# Glomerular proteins in de novo membranous nephropathy of human kidney allografts compared with control glomeruli

Membranous nephropathy is an immune-complex disease in which antibodies bind a podocyte antigen and deposit between the podocytes and the glomerular basement membrane, where they activate complement. When it appears for the first time in a transplanted kidney (de novo), it usually lacks antibodies to the common antigen PLA2R. Glomeruli were laser-microdissected from formalin-fixed biopsies of affected allografts, some with concurrent antibody-mediated rejection, and from control kidneys, and their proteins were identified by tandem mass spectrometry.

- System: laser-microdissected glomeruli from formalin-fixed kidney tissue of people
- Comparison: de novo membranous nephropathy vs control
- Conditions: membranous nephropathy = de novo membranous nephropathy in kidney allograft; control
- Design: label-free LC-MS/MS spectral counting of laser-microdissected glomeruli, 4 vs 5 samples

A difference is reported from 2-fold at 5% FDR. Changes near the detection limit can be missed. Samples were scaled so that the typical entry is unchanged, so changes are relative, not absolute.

Of 2158 proteins compared, 2 were higher and none lower in “membranous nephropathy” than in “control”.

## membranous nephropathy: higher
Gene name	Description	Fold
CFHR5	Complement factor H-related protein 5	11-fold
C8B	Complement component C8 beta chain	7.2-fold

The higher proteins are complement factor H-related protein 5 and complement C8 beta chain. Both belong to the complement system, whose activation and terminal-complex deposition characterise immune deposits in membranous nephropathy. Antibody-mediated rejection also activates complement, so these changes may not be specific to the membranous lesion.